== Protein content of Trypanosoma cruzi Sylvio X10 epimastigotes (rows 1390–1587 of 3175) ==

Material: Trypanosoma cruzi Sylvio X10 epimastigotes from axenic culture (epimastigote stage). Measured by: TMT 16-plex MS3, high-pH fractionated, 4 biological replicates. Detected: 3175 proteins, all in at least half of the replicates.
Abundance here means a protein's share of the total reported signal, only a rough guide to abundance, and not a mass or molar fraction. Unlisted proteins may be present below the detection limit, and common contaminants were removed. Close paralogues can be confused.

• C4B63_63g10 Elks delta-like protein [A0A2V2UYP4] [140 ppm]
• C4B63_33g143 Putative SPFH domain / Band 7 family protein [A0A2V2VA56] [140 ppm]
• TCDM_07917 Fibronectin type-III domain-containing protein [V5BDJ7] [140 ppm]
• C4B63_69g57c Thioredoxin [A0A2V2UXJ1] [140 ppm]
• Tc00.1047053509793.30 Kinetoplast DNA-associated protein, putative [Q4CY62] [140 ppm]
• C3747_23g130 Uncharacterized protein [A0A2V2X972] [140 ppm]
• C4B63_55g246c LSM domain-containing protein [A0A2V2V6F0] [140 ppm]
• TCDM_07712 Tetratricopeptide repeat protein 21B [V5ATY0] [140 ppm]
• TCDM_00571 Extracellular receptor [V5C1V3] [140 ppm]
• TCDM_07007 Uncharacterized protein [V5DBH6] [140 ppm]
• TCDM_03163 Major vault protein [V5BPE1] [140 ppm]
• C4B63_164g14 Putative trans-sialidase, Group II [A0A2V2URC9] [140 ppm]
• TCDM_10080 Obg-like ATPase 1 [V5B8C6] [140 ppm]
• TCDM_02614 Mu-adaptin 1 [V5BLL2] [140 ppm]
• TCDM_02308 UDP-galactopyranose mutase [V5BLY6] [140 ppm]
• C4B63_28g112 Mitochondrial RNA binding protein 1 [A0A2V2VBZ1] [140 ppm]
• TCDM_04674 Vacuolar protein sorting-associated protein 35 [V5BQ61] [140 ppm]
• C4B63_14g5 Putative hexose transporter [A0A2V2VML3] [140 ppm]
• C3747_234g49 Trypanosoma Tc-38 (p38) protein domain-containing protein [A0A2V2VP44] [140 ppm]
• C4B63_13g310 3-oxoacyl-[acyl-carrier-protein] reductase [A0A2V2VPF1] [140 ppm]
• C3747_2g537 Glycylpeptide N-tetradecanoyltransferase [A0A2V2XL69] [140 ppm]
• C4B63_8g54 Uncharacterized protein [A0A2V2VWE7] [140 ppm]
• C4B63_12g206 START domain-containing protein [A0A2V2VRT4] [140 ppm]
• C4B63_101g37 Microtubule-associated protein [A0A2V2UI91] [140 ppm]
• TCDM_10532 Symplekin C-terminal domain-containing protein [V5B755] [140 ppm]
• Tc00.1047053508461.380 Calmodulin, putative [Q4E4S1] [140 ppm]
• C4B63_44g118 Uncharacterized protein [A0A2V2V4X1] [140 ppm]
• TCDM_02035 Nucleoporin [V5BSV5] [140 ppm]
• C4B63_117g54 Dynein axonemal assembly factor 10 [A0A2V2UUP5] [140 ppm]
• TCDM_00269 SET domain-containing protein [V5C212] [140 ppm]
• TCDM_05134 UTP-monosaccharide-1-phosphate uridylyltransferase [V5DFP2] [140 ppm]
• TCDM_07377 Trichohyalin [V5BEV5] [140 ppm]
• C3747_23g342 ubiquitinyl hydrolase 1 [A0A2V2X6J2] [140 ppm]
• C4B63_8g490 RRM domain-containing protein [A0A2V2VV96] [140 ppm]
• C4B63_81g42 Transmembrane emp24 domain-containing protein [A0A2V2V0Q8] [140 ppm]
• C4B63_69g27 Putative 35 kDa cyclophilin [A0A2V2UWG2] [140 ppm]
• ECC02_007535 Guide RNA-binding protein of 21 kDa [A0A7J6XZR6] [140 ppm]
• C4B63_57g123 Uncharacterized protein [A0A2V2UZY5] [140 ppm]
• C4B63_18g1141c Paraflagellar rod component [A0A2V2VKJ5] [140 ppm]
• C4B63_15g7 Protein kinase domain-containing protein [A0A2V2VSZ6] [140 ppm]
• C4B63_26g206 glutamine--tRNA ligase [A0A2V2VGE0] [140 ppm]
• Tc00.1047053504717.10 Divalent cation tolerance protein, putative [Q4CR56] [140 ppm]
• TCDM_01225 Dolichol-phosphate mannosyltransferase subunit 1 [V5C000] [140 ppm]
• C4B63_152g41 Putative retrotransposon hot spot (RHS) protein [A0A2V2UND7] [140 ppm]
• C4B63_52g137 CSD domain-containing protein [A0A2V2V7A5] [140 ppm]
• Tc00.1047053506933.30 Ubiquitin-protein ligase-like [Q4DCB4] [140 ppm]
• TCDM_06371 Mitochondrial DEAD box protein [V5BL56] [140 ppm]
• ECC02_001915 Intraflagellar transport protein 57/55 [A0A7J6YEF6] [140 ppm]
• Tc00.1047053507771.90 Nuclear pore complex protein [Q4DCL3] [140 ppm]
• TCDM_00502 non-specific serine/threonine protein kinase [V5DTI3] [140 ppm]
• Tc00.1047053507991.40 PH domain-containing protein [Q4DJF5] [140 ppm]
• C3747_115g134 Uncharacterized protein [A0A2V2WCS9] [140 ppm]
• C4B63_21g33 Small GTP-binding protein Rab7 [K4ED39] [140 ppm]
• C4B63_28g163 Uncharacterized protein [A0A2V2VC47] [140 ppm]
• TCDM_07956 CHAT domain-containing protein [V5D9G5] [140 ppm]
• Tc00.1047053507053.140 Uncharacterized protein [Q4DTJ1] [140 ppm]
• ECC02_006509 Uncharacterized protein [A0A7J6Y112] [130 ppm]
• C3747_2g300 Putative mitochondrial carrier protein [A0A2V2XMF2] [130 ppm]
• C4B63_18g208 Meiosis-specific nuclear structural protein 1 [A0A2V2VKN8] [130 ppm]
• C3747_4g721 protein disulfide-isomerase [A0A2V2XQL6] [130 ppm]
• TCDM_01713 Calcium-transporting ATPase [V5B873] [130 ppm]
• TCDM_07422 Flagellar attachment zone protein 1 conserved domain-containing protein [V5BJ41] [130 ppm]
• C4B63_41g144 Putative CCR4-NOT transcription complex subunit 2 [A0A2V2V5T1] [130 ppm]
• Tc00.1047053506673.30 Uncharacterized protein [Q4D6C9] [130 ppm]
• Tc00.1047053506661.150 Nascent polypeptide-associated complex subunit alpha-like UBA domain-containing protein [Q4DHW9] [130 ppm]
• TCDM_08559 Smr domain-containing protein [V5BGM8] [130 ppm]
• Tc00.1047053508661.34 Mitochondrial ATP synthase epsilon chain [Q4CX02] [130 ppm]
• C4B63_21g298c Nuclear transport factor 2 [A0A2V2VGM9] [130 ppm]
• C4B63_31g99 Uncharacterized protein [A0A2V2VD44] [130 ppm]
• TCDM_07969 Kinesin [V5B8X9] [130 ppm]
• C3747_359g8 Putative syntaxin [A0A2V2V2R4] [130 ppm]
• C3747_139g42 Eukaryotic translation initiation factor 3 subunit h [A0A2V2W9P5] [130 ppm]
• ECC02_009284 Electon transport protein SCO1/SCO2 [A0A7J6XTF3] [130 ppm]
• Tc00.1047053509065.90 DUF2817 domain-containing protein [Q4DHE8] [130 ppm]
• C4B63_167g34 Putative retrotransposon hot spot (RHS) protein [A0A2V2UM56] [130 ppm]
• C4B63_13g1060c Uncharacterized protein [A0A2V2VV31] [130 ppm]
• C4B63_17g80 TNase-like domain-containing protein [A0A2V2VRL9] [130 ppm]
• C4B63_46g15 Kinesin-like protein [A0A2V2V3P5] [130 ppm]
• TCDM_02459 IC97/Casc1 N-terminal domain-containing protein [V5BLS6] [130 ppm]
• C4B63_20g61 Uncharacterized protein [A0A2V2VI85] [130 ppm]
• C4B63_133g44 Putative 60S ribosomal protein L14 [A0A2V2UPV0] [130 ppm]
• C4B63_2g823 short-chain 2-methylacyl-CoA dehydrogenase [A0A2V2W241] [130 ppm]
• C3747_1g407 Present in the outer mitochondrial membrane proteome 13 [A0A2V2XN59] [130 ppm]
• TCDM_06022 Putative RNA-editing complex protein MP81 [V5DDR1] [130 ppm]
• C4B63_40g29 Flagella associated protein [A0A2V2V6S9] [130 ppm]
• C3747_140g67 RRM domain-containing protein [A0A2V2W9G5] [130 ppm]
• ECC02_012530 Hexosyltransferase [A0A7J6XK85] [130 ppm]
• C4B63_30g212 Uncharacterized protein [A0A2V2VH20] [130 ppm]
• C4B63_30g193 Damage-control phosphatase ARMT1-like metal-binding domain-containing protein [A0A2V2VAW7] [130 ppm]
• C3747_41g197 Putative tyrosine aminotransferase [A0A2V2WZ45] [130 ppm]
• C4B63_21g284 Hemagluttinin family protein [A0A2V2VH19] [130 ppm]
• C4B63_163g41 Putative cysteine proteinase [A0A2V2UMX1] [130 ppm]
• C3747_120g134 Unconventional myosin [A0A2V2WBW0] [130 ppm]
• gGAPDH Glycosomal glyceraldehyde 3-phosphate dehydrogenase [D4N1Q5] [130 ppm]
• Tc00.1047053507023.230 Splicing factor 3A, putative [Q4DZ62] [130 ppm]
• TCDM_01809 Choline/carnitine acyltransferase domain-containing protein [V5BP17] [130 ppm]
• TCDM_12595 Trans-sialidase [V5A564] [130 ppm]
• TCDM_05439 Ubiquinone biosynthesis protein [V5BEC0] [130 ppm]
• C4B63_18g347 B box-type domain-containing protein [A0A2V2VJJ0] [130 ppm]
• C4B63_19g181 Ribosomal protein L23 [A0A2V2VM71] [130 ppm]
• C3747_120g594c Uncharacterized protein [A0A2V2WCM1] [130 ppm]
• Tc00.1047053509215.10 DNA polymerase [Q4D2H0] [130 ppm]
• C4B63_2g38 Uncharacterized protein [A0A2V2W107] [130 ppm]
• TCDM_04471 C3H1-type domain-containing protein [V5B0W6] [130 ppm]
• TCDM_11671 Uncharacterized protein [V5B484] [130 ppm]
• C4B63_10g497 Protein transport protein Sec24A [A0A2V2VR96] [130 ppm]
• tccb Cathepsin B-like protease [O61066] [130 ppm]
• C3747_76g227 Large ribosomal subunit protein bL20c [A0A2V2WP85] [130 ppm]
• ECC02_006348 CobW/HypB/UreG nucleotide-binding domain-containing protein [A0A7J6Y1S0] [130 ppm]
• TCDM_06490 PIH1D1/2/3 CS-like domain-containing protein [V5BBV3] [130 ppm]
• C3747_63g35 serine O-acetyltransferase [A0A2V2WQV0] [130 ppm]
• C4B63_87g26 Putative formin homology 2 (FH2) domain protein [A0A2V2UWW5] [130 ppm]
• Tc00.1047053509671.90 COP-coated vesicle membrane protein gp25L, putative [Q4DJZ3] [130 ppm]
• TCDM_04320 DRBM domain-containing protein [V5B1R9] [130 ppm]
• C4B63_24g202 Flagellar attachment zone protein 1 conserved domain-containing protein [A0A2V2VFC5] [130 ppm]
• C4B63_83g64 Cytochrome b5 heme-binding domain-containing protein [A0A2V2UX97] [130 ppm]
• C4B63_59g129 Putative MIX protein [A0A2V2UZF2] [130 ppm]
• C4B63_41g299 Putative retrotransposon hot spot (RHS) protein [A0A2V2V6A2] [130 ppm]
• C4B63_322g8 tRNA-dihydrouridine(16/17) synthase [A0A2V2UGT6] [130 ppm]
• C4B63_27g211 Uncharacterized protein [A0A2V2VGF3] [130 ppm]
• C4B63_63g41 Putative replication factor C, subunit 3 [A0A2V2UYF1] [130 ppm]
• C4B63_16g273 Putative cysteine proteinase [A0A2V2VLQ4] [130 ppm]
• C4B63_19g271 Uncharacterized protein [A0A2V2VII6] [130 ppm]
• C3747_73g12 Putative DnaJ chaperone protein [A0A2V2WQH6] [130 ppm]
• C4B63_2g96 Double RNA binding domain protein 9 [A0A2V2W150] [130 ppm]
• C4B63_23g131 Protein farnesyltransferase/geranylgeranyltransferase type-1 subunit alpha [A0A2V2VIK0] [130 ppm]
• Tc00.1047053507049.100 Mitochondrial RNA binding protein [Q4DPX2] [130 ppm]
• TCDM_01633 Present in the outer mitochondrial membrane proteome 13 [V5DQE7] [130 ppm]
• TCDM_05440 Protein kinase [V5AZ01] [130 ppm]
• Tc00.1047053506943.130 Uncharacterized protein [Q4DCN1] [130 ppm]
• TCDM_03439 Uncharacterized protein [V5BNK4] [130 ppm]
• Tc00.1047053507491.59 Ubiquitin-fold modifier 1 [Q4DRJ2] [130 ppm]
• TCDM_02809 Ubiquitin-like domain-containing protein [V5BKV7] [130 ppm]
• C4B63_111g29 UBX domain-containing protein [A0A2V2URA8] [130 ppm]
• C4B63_113g34 Putative ABC transporter [A0A2V2UV20] [130 ppm]
• TCDM_01526 Rac serine-threonine kinase [V5DQT5] [130 ppm]
• C4B63_28g29 Uncharacterized protein [A0A2V2VCK7] [130 ppm]
• C4B63_15g15 dolichyl-diphosphooligosaccharide--protein glycotransferase [A0A2V2VM99] [130 ppm]
• C3747_148g104 Peptide deformylase [A0A2V2WD14] [120 ppm]
• C4B63_17g115 Putative ADP-ribosylation factor GTPase activating protein 1 [A0A2V2VRP2] [120 ppm]
• Tc00.1047053507019.80 PDZ domain-containing protein [Q4DA50] [120 ppm]
• Tc00.1047053507649.10 Radial spoke protein RSP9 [Q4DHW5] [120 ppm]
• C4B63_11g25 (d)CMP kinase [A0A2V2VQN2] [120 ppm]
• C4B63_56g90 NADH dehydrogenase [ubiquinone] 1 beta subcomplex subunit 11, mitochondrial [A0A2V2UZX3] [120 ppm]
• C4B63_4g200 Uncharacterized protein [A0A2V2VZA4] [120 ppm]
• TCDM_06816 Nucleoporin [V5DBS9] [120 ppm]
• TCDM_14088 Uncharacterized protein [V5BBM0] [120 ppm]
• C4B63_61g24 Putative FG-GAP repeat protein [A0A2V2UZ19] [120 ppm]
• C3747_19g123 Putative selenophosphate synthetase [A0A2V2VQT4] [120 ppm]
• C4B63_40g106 AP-3 complex subunit beta [A0A2V2V727] [120 ppm]
• C4B63_21g264 Protein transport protein SEC23 [A0A2V2VGU1] [120 ppm]
• C4B63_55g181 Flagellar Member 3 [A0A2V2V458] [120 ppm]
• C3747_148g66 Double RNA binding domain protein 3 [A0A2V2W8T0] [120 ppm]
• C4B63_86g2 J domain-containing protein [A0A2V2UUN7] [120 ppm]
• C3747_10g640 MsrB domain-containing protein [A0A2V2XEB8] [120 ppm]
• TCDM_07301 LysM domain-containing protein [V5BJH2] [120 ppm]
• Tc00.1047053506925.190 Prefoldin subunit 4 [Q4E4M8] [120 ppm]
• C3747_57g54 PDZ domain-containing protein [A0A2V2WT18] [120 ppm]
• C4B63_7g380 non-specific serine/threonine protein kinase [A0A2V2VVE2] [120 ppm]
• Tc00.1047053508173.100 Monooxygenase, putative [Q4DV76] [120 ppm]
• C4B63_31g56 Putative phosphoglycerate mutase protein [A0A2V2VAN4] [120 ppm]
• C4B63_40g40 Uncharacterized protein [A0A2V2V648] [120 ppm]
• ECC02_007016 TFIIS N-terminal domain-containing protein [A0A7J6XZZ4] [120 ppm]
• TCDM_14035 Thioredoxin domain-containing protein [V5BKZ1] [120 ppm]
• C4B63_47g68 Epsin [A0A2V2V5N4] [120 ppm]
• MOQ_003329 Proteasome regulatory non-ATPase subunit 11 [K2NUZ6] [120 ppm]
• TCDM_06823 SEP domain-containing protein [V5AVR5] [120 ppm]
• C3747_7g399 Putative Eukaryotic translation initiation factor 4E type 5 [A0A2V2XI07] [120 ppm]
• ECC02_006224 Sialidase domain-containing protein [A0A7J6Y264] [120 ppm]
• C3747_28g227 Aldehyde dehydrogenase [A0A2V2X726] [120 ppm]
• ECC02_005042 Elongation of fatty acids protein [A0A7J6Y637] [120 ppm]
• C4B63_127g61 RING-type domain-containing protein [A0A2V2UQC8] [120 ppm]
• C4B63_230g26 Threonylcarbamoyl-AMP synthase [A0A2V2UMD7] [120 ppm]
• TCDM_14444 Vesicle-associated membrane protein [V5BFM1] [120 ppm]
• C4B63_92g106 Phosphatidylinositol-4-phosphate 5-kinase-like protein [A0A2V2USV6] [120 ppm]
• ECC02_007216 BTB domain-containing protein [A0A7J6Y0Y4] [120 ppm]
• C3747_60g68 guanylate kinase [A0A2V2WRZ2] [120 ppm]
• TCDM_03501 CUE domain-containing protein [V5BTA0] [120 ppm]
• TCDM_05902 PX domain-containing protein [V5BMA1] [120 ppm]
• C3747_45g253 Uncharacterized protein [A0A2V2WXW6] [120 ppm]
• Tc00.1047053504105.20 Eukaryotic translation initiation factor 5, putative [Q4DZB0] [120 ppm]
• C4B63_38g75 Uncharacterized protein [A0A2V2V9T7] [120 ppm]
• C4B63_233g5 Pru domain-containing protein [A0A2V2UNH1] [120 ppm]
• C4B63_42g60 Putative amastin [A0A2V2V815] [120 ppm]
• C4B63_31g169 VWFA domain-containing protein [A0A2V2VEF7] [120 ppm]
• C4B63_188g47 Uncharacterized protein [A0A2V2UQ81] [120 ppm]
• TCDM_04218 Choline dehydrogenase [V5DIB3] [120 ppm]
• C4B63_241g7 Putative ribonuclease inhibitor-like protein [A0A2V2UJT7] [120 ppm]
• ECC02_008035 GMP synthase (glutamine-hydrolyzing) [A0A7J6XWY3] [120 ppm]
• Tc00.1047053504231.20 Dymeclin [Q4CSH4] [120 ppm]
• Tc00.1047053506367.100 Uncharacterized protein [Q4DFW5] [120 ppm]
• Tc00.1047053511867.190 Tubulin gamma chain [Q4DKP7] [120 ppm]
• C3747_252g5 Calreticulin [A0A2V2VK35] [120 ppm]
• C4B63_11g491 Trypanothione synthetase [A0A2V2VT50] [120 ppm]
• C3747_15g186 Putative centrin [A0A2V2XB33] [120 ppm]
• TCDM_07108 Uncharacterized protein [V5BJS6] [120 ppm]
• TCDM_00204 Uncharacterized protein [V5BD06] [120 ppm]
• C4B63_7g376 Uncharacterized protein [A0A2V2VXX5] [120 ppm]